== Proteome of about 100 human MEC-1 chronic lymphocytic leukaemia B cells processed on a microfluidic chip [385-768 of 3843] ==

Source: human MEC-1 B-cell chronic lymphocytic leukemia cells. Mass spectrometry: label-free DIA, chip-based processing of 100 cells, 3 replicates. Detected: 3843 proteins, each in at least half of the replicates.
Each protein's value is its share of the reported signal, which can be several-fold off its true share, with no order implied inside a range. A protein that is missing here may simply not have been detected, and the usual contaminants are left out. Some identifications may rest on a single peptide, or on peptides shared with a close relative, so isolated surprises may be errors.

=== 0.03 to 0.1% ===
* ACADM
* ACAT1
* ALDH18A1
* APEX1
* ARF4
* ARHGDIB
* ARPC2
* ARPC5L
* ATP1A1
* ATP5F1E/ATP5F1EP2
* ATP5PB
* BID
* BTF3
* BZW1
* C1QBP
* CALR
* CAPZB
* CCT5
* CNN2
* COX5A
* COX5B
* DARS1
* DDX17
* DLST
* DUT
* EBNA1BP2
* EIF3C
* EIF3F
* ETF1
* ETFB
* FNBP1
* FUBP1
* G3BP1
* GFM1
* GLO1
* GMPS
* GOT1
* GPI
* H2AC11/H2AC7/H2AC20/…
* HADHA
* HADHB
* HINT1
* HLA-DPB1
* HNRNPL
* HSPA4
* HSPH1
* IMP3
* LIN7C
* LSM3
* MAPRE1
* MS4A1
* MYCBP
* MYL6B
* MYO1G
* NACA
* NAMPT
* NCF1B/NCF1
* NOLC1
* PGAM5
* PPIF
* PPP1CA
* PSMC3
* PTMA
* RALY
* RARS1
* RNH1
* RPL19
* RPS24
* SARNP
* SERBP1
* SLC3A2
* SLIRP
* SNRPA1
* SNRPB/SNRPN
* SRSF9
* SSRP1
* TARS1
* TMA7
* TPI1
* UBE2K
* VDAC3
* VMA21
* YARS1
* YWHAG
* YWHAH

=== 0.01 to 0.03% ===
* AARS1
* AATF
* ACIN1
* ACLY
* ACO2
* ACOT13
* ACOT7
* ACTN4
* ACTR3
* ADAR
* AHSA1
* AIFM1
* AIMP1
* AKR1A1
* ANXA2
* ANXA7
* APEH
* API5
* APOO
* ARCN1
* ARL1
* ARPC1B
* ATAD3A
* ATP2A2
* ATP5ME
* ATP5MF
* ATP5PD
* ATP5PF
* ATXN2L
* AVEN
* BLVRA
* BOLA2
* BST2
* C11orf98
* CAD
* CALU
* CAPRIN1
* CAPZA1
* CCDC86
* CD37
* CD47
* CD48
* CHCHD3
* CHD3
* CHLSN
* CIAPIN1
* CLIC1
* CLNS1A
* CLTA
* CMPK1
* CNDP2
* COPA
* COPB1
* COPB2
* COPG1
* COPZ1
* COX6B1
* CPOX
* CPSF6
* CSDE1
* CSK
* CSTF2
* CYB5B
* CYCS
* DAD1
* DCTN2
* DDX19A
* DDX27
* DDX42
* DENR
* DHCR24
* DKC1
* DLD
* DNAJB11
* DNAJC8
* DNMT1
* DPM1
* DYNLRB2/DYNLRB1
* EFHD2
* EFTUD2
* EIF2A
* EIF2S2
* EIF2S3
* EIF3E
* EIF3H
* EIF3J
* EIF3K
* EIF4B
* EIF5B
* EIF6
* EMG1
* ENO3
* ENTPD1
* EPRS1
* ERAP1
* EXOSC2
* EZR
* FARSA
* FCER2
* FDPS
* FERMT3
* FH
* FLNA
* FXR2
* GCN1
* GLS
* GNL3
* GOT2
* GRB2
* GRHPR
* GRPEL1
* GSTP1
* GTF2I
* GTPBP4
* H1-4
* HARS1
* HDAC2
* HDLBP
* HLA-C
* HNRNPF
* HNRNPH3
* HNRNPR
* HPRT1
* HSD17B4
* HVCN1
* HYOU1
* IARS1
* ICAM3
* IDH2
* IDH3A
* IFI16
* IMMT
* IPO5
* IQGAP1
* IRF4
* JCHAIN
* JPT2
* KHDRBS1
* KPNA2
* KPNB1
* LARS1
* LMAN1
* LRRC59
* LSM2
* LSM6
* LSP1
* LYPLA1
* MAD2L1
* MARS1
* MCM4
* MCTS1
* ME2
* MOB3A
* MRPL12
* MRPL54
* MRPS23
* MTA2
* MTDH
* MTREX
* MX1
* MZB1
* NAP1L1
* NARS1
* NDUFA4
* NDUFS3
* NIPSNAP2
* NPEPPS
* NSUN2
* NUP210
* OLA1
* OTUD6B
* PABPN1
* PDAP1
* PDCD10
* PDCD5
* PDCD6IP
* PDHA1
* PEBP1
* PES1
* PGLS
* PHF5A
* PMPCB
* PMVK
* PNN
* PNP
* PNPT1
* POLE3
* POR
* PPAT
* PPP2R1A
* PRDX5
* PRMT5
* PRPF19
* PRPF8
* PRPSAP2
* PSMA2
* PSMB6
* PSMB7
* PSMB8
* PSMC2
* PSMC4
* PSMD1
* PSMD11
* PSMD12
* PSMD14
* PSMD3
* PSMD6
* PSMD8
* PSME3
* PSPC1
* PTGES3
* PUF60
* QARS1
* RAB14
* RAB8A
* RAC2
* RANGAP1
* RB1
* RBBP4
* RBM12B
* RBM25
* RBM39
* RBM4
* RBM8A
* RFC2
* RFC4
* RPL18
* RPL21
* RPL28
* RPL30
* RPL36
* RPS15
* RPS27L
* RRM1
* RRP1B
* SAFB
* SAR1A
* SDHA
* SEC61A1
* SEPTIN1
* SEPTIN7
* SERPINB9
* SF3A1
* SF3B1
* SF3B4
* SLC25A13
* SLC25A3
* SMARCA5
* SMC1A
* SMC2
* SMC4
* SNRNP200
* SNRPGP15/SNRPG
* SPCS3
* SPTAN1
* SPTBN1
* SRP14
* SRP68
* SRP9
* SRRM2
* SSBP1
* STAT1
* STOML2
* STRBP
* STT3A
* SUGT1
* SUMO1
* SUPT16H
* SYPL1
* TAF6
* TCEA1
* TCERG1
* TLN1
* TMCO1
* TMED5
* TMED9
* TMEM205
* TMEM97
* TMSB10
* TMX1
* TNPO1
* TPD52L2
* TPP2
* TRAPPC11
* TRIM28
* TTC1
* TXNL1
* U2AF2
* UBE2L3
* UBE2M
* UFM1
* UQCRC1
* USP5
* VAPA
* VARS1
* VPS35
* WDR1
* WDR77
* ZNF207